UPF0743 protein YCR087C-A (YCR087C-A) in Saccharomyces cerevisiae [P37263]

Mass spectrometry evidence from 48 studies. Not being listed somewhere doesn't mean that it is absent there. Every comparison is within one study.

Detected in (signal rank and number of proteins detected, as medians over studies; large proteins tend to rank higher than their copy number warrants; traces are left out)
  cultured cells; #1300 of 3600 (43 studies, middle half 1200 to 1800)

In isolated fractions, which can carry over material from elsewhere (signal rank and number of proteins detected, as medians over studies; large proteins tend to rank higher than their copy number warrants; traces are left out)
  cultured cells, 78,000 g pellet; #440 of 2800 (1 study)
  cultured cells, chromatin; #560 of 4000 (1 study)
  cultured cells, insoluble fraction; #550 of 2800 (1 study)

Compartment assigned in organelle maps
  nucleus; yeast cells

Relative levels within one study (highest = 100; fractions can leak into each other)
  fractions of cultured cells: ER membranes, Rtn1 immunoisolation 100, crude membranes 41, whole 23, carbonate-washed membranes 20
  fractions of cultured cells: 78,000 g pellet 100, cytosol 48, 24,000 g pellet 31, 1,000 g pellet 22, down to 6,000 g pellet 13

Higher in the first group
  Saccharomyces cerevisiae cells | 2 h recovery vs YPE growth, wild type | 2.1× (n=3)
  Saccharomyces cerevisiae W303-derived yeast cells | pho81 deletion vs wild type, both under phosphate starvation | 1.6× (n=3)
  Saccharomyces cerevisiae W303-derived yeast cells | atg13 pho81 double deletion vs wild type, both under phosphate starvation | 1.7× (n=3)

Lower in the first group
  wild-type Saccharomyces cerevisiae cells grown in SCD medium | tunicamycin (4 h) vs untreated | 2.8× (n=4)
  wild-type Saccharomyces cerevisiae cells grown in SCD medium | tunicamycin (4 h) vs untreated, in rpn4 deletion cells | 2.5× (n=4)
  Saccharomyces cerevisiae cells | 42 °C for 60 min vs 25 °C, Hsf1-depleted Msn2/4-deleted cells | 2× (n=3)
  clarified lysate of Saccharomyces cerevisiae BY4742 cells from log-phase culture | desiccated and rehydrated soluble fraction vs total lysate | 1.5× (n=3)
  whole-cell homogenate of Saccharomyces cerevisiae (strain SSY122) cells grown in SCD medium | 8 mM DTT (2 h) vs untreated | 1.5× (n=3)
  whole-cell homogenate of Saccharomyces cerevisiae (strain SSY122) cells grown in SCD medium | 2 ug/ml tunicamycin (3 h) vs untreated | 2× (n=3)
  Saccharomyces cerevisiae cells | ethanol vs glucose as carbon source, wild type | 2.8× (n=4)

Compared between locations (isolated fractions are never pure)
  Saccharomyces cerevisiae cells expressing Rtn1 bait grown in SCD complete medium | Rtn1-isolated ER membranes vs whole cell lysate | 1.7× lower (n=3)

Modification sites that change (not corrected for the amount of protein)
  S53 phosphorylation (P37263): Saccharomyces cerevisiae cells grown in SD medium | heat shock vs exponential growth, both untreated | 2.8× higher (n=3)
  S53 phosphorylation (P37263): Saccharomyces cerevisiae BY4741 cells | starvation vs exponential growth | 6.4× lower (n=2)